## Felis catus ISYNA1 – Inositol-3-phosphate synthase 1 [M3WC06]

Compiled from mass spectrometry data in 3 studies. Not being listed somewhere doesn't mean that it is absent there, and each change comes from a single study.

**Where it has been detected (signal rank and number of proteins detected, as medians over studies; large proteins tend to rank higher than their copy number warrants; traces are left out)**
- oocytes: #840 of 3200 (1 study)
- connective tissue: #640 of 1800 (1 study)
- brain: #560 of 1300 (1 study)